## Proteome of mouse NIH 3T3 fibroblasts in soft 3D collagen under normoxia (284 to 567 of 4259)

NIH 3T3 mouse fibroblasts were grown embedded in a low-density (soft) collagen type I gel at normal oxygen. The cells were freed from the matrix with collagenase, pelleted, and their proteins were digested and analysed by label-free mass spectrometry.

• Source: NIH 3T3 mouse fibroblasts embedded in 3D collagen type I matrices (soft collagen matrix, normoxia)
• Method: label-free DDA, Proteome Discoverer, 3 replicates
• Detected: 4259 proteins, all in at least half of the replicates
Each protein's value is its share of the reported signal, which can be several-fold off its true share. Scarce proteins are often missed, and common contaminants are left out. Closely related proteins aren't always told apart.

| Rank | Gene name | Share (%) |
| --- | --- | --- |
| 284 | Hadha | 0.068 |
| 285 | Myl6 | 0.068 |
| 286 | Trap1 | 0.068 |
| 287 | Rpl28 | 0.068 |
| 288 | Fkbp4 | 0.068 |
| 289 | Rps10 | 0.067 |
| 290 | Psma1 | 0.067 |
| 291 | Rpl31 | 0.066 |
| 292 | Rpl21 | 0.066 |
| 293 | Rbmxl1 | 0.066 |
| 294 | Serpinb6 | 0.066 |
| 295 | Atp2a2 | 0.066 |
| 296 | Idh1 | 0.065 |
| 297 | Atp5pd | 0.065 |
| 298 | Rps27l | 0.064 |
| 299 | Tex10 | 0.064 |
| 300 | Tpr | 0.064 |
| 301 | Fdps | 0.064 |
| 302 | Bzw1 | 0.063 |
| 303 | Nnt | 0.063 |
| 304 | Rps17 | 0.063 |
| 305 | Akr1b1 | 0.063 |
| 306 | Tp53bp1 | 0.063 |
| 307 | Psmc2 | 0.062 |
| 308 | Mdh1 | 0.062 |
| 309 | Rps15a | 0.062 |
| 310 | Rps20 | 0.062 |
| 311 | Nap1l1 | 0.062 |
| 312 | S100a10 | 0.062 |
| 313 | Rab7a | 0.061 |
| 314 | Copa | 0.061 |
| 315 | Mcm6 | 0.061 |
| 316 | Ppp2r1a | 0.061 |
| 317 | Tmpo | 0.061 |
| 318 | Ldhb | 0.061 |
| 319 | Hnrnpab | 0.061 |
| 320 | Psmd1 | 0.06 |
| 321 | Pcbp1 | 0.06 |
| 322 | Mthfd1l | 0.06 |
| 323 | Rpl11 | 0.06 |
| 324 | Rpl19 | 0.06 |
| 325 | Cox4i1 | 0.059 |
| 326 | Khsrp | 0.059 |
| 327 | Rbm3 | 0.059 |
| 328 | Dbi | 0.058 |
| 329 | Cox6c | 0.058 |
| 330 | Septin9 | 0.058 |
| 331 | Sfr1 | 0.058 |
| 332 | Vdac2 | 0.058 |
| 333 | Epb41l2 | 0.057 |
| 334 | Trim28 | 0.057 |
| 335 | Rpl35a | 0.057 |
| 336 | G6pdx | 0.057 |
| 337 | Akr1a1 | 0.057 |
| 338 | Myo1c | 0.057 |
| 339 | H2az2 | 0.057 |
| 340 | Pls3 | 0.057 |
| 341 | Anxa4 | 0.055 |
| 342 | Hmga2 | 0.055 |
| 343 | Cd63 | 0.055 |
| 344 | Sun2 | 0.055 |
| 345 | Hdlbp | 0.055 |
| 346 | Cav1 | 0.055 |
| 347 | Kars1 | 0.055 |
| 348 | Usp5 | 0.055 |
| 349 | Nop56 | 0.054 |
| 350 | Rpl35 | 0.054 |
| 351 | Tjp1 | 0.054 |
| 352 | Matr3 | 0.054 |
| 353 | Cstb | 0.054 |
| 354 | Ddx17 | 0.053 |
| 355 | Psma4 | 0.053 |
| 356 | Snrnp200 | 0.053 |
| 357 | Srsf1 | 0.053 |
| 358 | Psmb5 | 0.053 |
| 359 | Tkfc | 0.053 |
| 360 | Rps26 | 0.053 |
| 361 | Sec31a | 0.053 |
| 362 | Rtcb | 0.053 |
| 363 | Rps14 | 0.052 |
| 364 | Mvp | 0.052 |
| 365 | Emilin1 | 0.052 |
| 366 | Psma6 | 0.052 |
| 367 | Dhx29 | 0.052 |
| 368 | Uqcrc2 | 0.051 |
| 369 | Tars1 | 0.051 |
| 370 | Srsf2 | 0.051 |
| 371 | Psmc4 | 0.051 |
| 372 | Tufm | 0.051 |
| 373 | Atp6v1a | 0.051 |
| 374 | Scaf8 | 0.051 |
| 375 | Lima1 | 0.051 |
| 376 | Capg | 0.051 |
| 377 | Igf2bp2 | 0.051 |
| 378 | Rpl27a | 0.051 |
| 379 | Eif2s1 | 0.051 |
| 380 | Ehd1 | 0.051 |
| 381 | Txndc5 | 0.05 |
| 382 | Tpt1 | 0.05 |
| 383 | Atp5pb | 0.05 |
| 384 | Eif3c | 0.05 |
| 385 | Ywhaq | 0.05 |
| 386 | Rpl34 | 0.049 |
| 387 | Anxa3 | 0.049 |
| 388 | Set | 0.049 |
| 389 | Fabp5 | 0.049 |
| 390 | Elavl1 | 0.049 |
| 391 | Septin7 | 0.049 |
| 392 | P3h2 | 0.049 |
| 393 | Hnrnph1 | 0.048 |
| 394 | Aldh18a1 | 0.048 |
| 395 | Etfb | 0.048 |
| 396 | Cast | 0.048 |
| 397 | Arhgdib | 0.048 |
| 398 | Acat1 | 0.048 |
| 399 | Asns | 0.048 |
| 400 | Ilf3 | 0.048 |
| 401 | Prkcsh | 0.048 |
| 402 | Slc25a24 | 0.048 |
| 403 | Etfa | 0.048 |
| 404 | Map4 | 0.047 |
| 405 | Uso1 | 0.047 |
| 406 | Ipo13 | 0.047 |
| 407 | Upf1 | 0.047 |
| 408 | Ruvbl2 | 0.047 |
| 409 | G3bp1 | 0.047 |
| 410 | Hars1 | 0.047 |
| 411 | Chd4 | 0.047 |
| 412 | Clic1 | 0.047 |
| 413 | Ncln | 0.046 |
| 414 | Rpl24 | 0.046 |
| 415 | Pgm1 | 0.046 |
| 416 | Ranbp1 | 0.046 |
| 417 | Lamp2 | 0.046 |
| 418 | Mtco2 | 0.045 |
| 419 | H2ac20 | 0.045 |
| 420 | Stmn1 | 0.045 |
| 421 | Rps23 | 0.045 |
| 422 | Eif2s3x | 0.045 |
| 423 | Dnm1 | 0.045 |
| 424 | Pitrm1 | 0.045 |
| 425 | Lonp1 | 0.045 |
| 426 | Pdcd6ip | 0.045 |
| 427 | Fus | 0.045 |
| 428 | Rpl36 | 0.045 |
| 429 | Pdha1 | 0.045 |
| 430 | Bcap31 | 0.045 |
| 431 | Rpl12 | 0.044 |
| 432 | Luc7l2 | 0.044 |
| 433 | Rars1 | 0.044 |
| 434 | Nup93 | 0.044 |
| 435 | Rpl29 | 0.044 |
| 436 | Mcm3 | 0.044 |
| 437 | Arpc2 | 0.044 |
| 438 | Igf2bp3 | 0.044 |
| 439 | Hp1bp3 | 0.043 |
| 440 | Psma3 | 0.043 |
| 441 | Kif5b | 0.043 |
| 442 | Hk1 | 0.043 |
| 443 | Eif4g2 | 0.043 |
| 444 | Col1a1 | 0.043 |
| 445 | Gcn1 | 0.043 |
| 446 | Rab1a | 0.043 |
| 447 | Septin2 | 0.043 |
| 448 | Smarca5 | 0.043 |
| 449 | Vapa | 0.043 |
| 450 | Ywhah | 0.042 |
| 451 | Ssb | 0.042 |
| 452 | Ddb1 | 0.042 |
| 453 | Psmd13 | 0.042 |
| 454 | Rab2a | 0.042 |
| 455 | Psma7 | 0.042 |
| 456 | Umps | 0.042 |
| 457 | Ogdh | 0.042 |
| 458 | Hmga1 | 0.042 |
| 459 | Psmd6 | 0.042 |
| 460 | Ptgr1 | 0.042 |
| 461 | Xpo1 | 0.041 |
| 462 | Psma2 | 0.041 |
| 463 | Mcm5 | 0.041 |
| 464 | Rcn3 | 0.041 |
| 465 | Mcm7 | 0.041 |
| 466 | Paics | 0.041 |
| 467 | Lss | 0.04 |
| 468 | Sf3b3 | 0.04 |
| 469 | Me1 | 0.04 |
| 470 | Psmd14 | 0.04 |
| 471 | Alyref | 0.04 |
| 472 | Prdx4 | 0.04 |
| 473 | Fkbp3 | 0.04 |
| 474 | Lman1 | 0.04 |
| 475 | Eftud2 | 0.04 |
| 476 | Hadhb | 0.04 |
| 477 | Nucb1 | 0.04 |
| 478 | Ybx1 | 0.039 |
| 479 | Gmps | 0.039 |
| 480 | Copb1 | 0.039 |
| 481 | Lars1 | 0.039 |
| 482 | Ktn1 | 0.039 |
| 483 | Tpm3 | 0.039 |
| 484 | Arpc1b | 0.039 |
| 485 | Eef1b | 0.039 |
| 486 | Lta4h | 0.039 |
| 487 | Sdad1 | 0.039 |
| 488 | Hyou1 | 0.039 |
| 489 | Pepd | 0.039 |
| 490 | Cycs | 0.039 |
| 491 | Uap1l1 | 0.038 |
| 492 | Rad23b | 0.038 |
| 493 | Man2a1 | 0.038 |
| 494 | Acadl | 0.038 |
| 495 | Akr1b8 | 0.038 |
| 496 | Actr2 | 0.038 |
| 497 | Cacybp | 0.038 |
| 498 | Cmpk1 | 0.038 |
| 499 | Gstp1 | 0.038 |
| 500 | Ap3b1 | 0.038 |
| 501 | Aacs | 0.038 |
| 502 | Srsf3 | 0.037 |
| 503 | Acaa2 | 0.037 |
| 504 | Eif4b | 0.037 |
| 505 | Sh3bgrl | 0.037 |
| 506 | Ap2m1 | 0.037 |
| 507 | Uqcrc1 | 0.037 |
| 508 | Ipo5 | 0.037 |
| 509 | Copb2 | 0.037 |
| 510 | Rpl23 | 0.037 |
| 511 | Actr3 | 0.037 |
| 512 | Cat | 0.037 |
| 513 | Dstn | 0.036 |
| 514 | Rpl22 | 0.036 |
| 515 | Rpl38 | 0.036 |
| 516 | Rpl32 | 0.036 |
| 517 | Rpl30 | 0.036 |
| 518 | Ctps1 | 0.036 |
| 519 | Sod2 | 0.036 |
| 520 | Dysf | 0.036 |
| 521 | Ap2b1 | 0.036 |
| 522 | Vps35 | 0.036 |
| 523 | Ppp4r2 | 0.036 |
| 524 | Psmc3 | 0.036 |
| 525 | Psmb1 | 0.036 |
| 526 | Vdac3 | 0.036 |
| 527 | Eif4a3 | 0.035 |
| 528 | Eif3l | 0.035 |
| 529 | Wars1 | 0.035 |
| 530 | Tardbp | 0.035 |
| 531 | Pakap | 0.035 |
| 532 | Por | 0.035 |
| 533 | Stt3a | 0.035 |
| 534 | Grpel1 | 0.035 |
| 535 | Tpp2 | 0.035 |
| 536 | Eci1 | 0.034 |
| 537 | Nap1l4 | 0.034 |
| 538 | Fn1 | 0.034 |
| 539 | Mcm2 | 0.034 |
| 540 | Ube2n | 0.034 |
| 541 | Eif2s2 | 0.034 |
| 542 | Rpn2 | 0.034 |
| 543 | Psmc5 | 0.034 |
| 544 | Dlst | 0.034 |
| 545 | Rab11b | 0.034 |
| 546 | Rac1 | 0.034 |
| 547 | Top1 | 0.034 |
| 548 | Coro1c | 0.034 |
| 549 | Pfas | 0.034 |
| 550 | Pfkl | 0.034 |
| 551 | Ugp2 | 0.034 |
| 552 | Uggt1 | 0.034 |
| 553 | Maoa | 0.033 |
| 554 | Sf3a1 | 0.033 |
| 555 | Arpc3 | 0.033 |
| 556 | Prdx5 | 0.033 |
| 557 | Dld | 0.033 |
| 558 | Anp32b | 0.033 |
| 559 | Mars1 | 0.033 |
| 560 | Rab14 | 0.033 |
| 561 | Park7 | 0.033 |
| 562 | Lap3 | 0.033 |
| 563 | Pds5b | 0.033 |
| 564 | Psmc6 | 0.033 |
| 565 | Dbnl | 0.033 |
| 566 | Ass1 | 0.033 |
| 567 | Usp14 | 0.033 |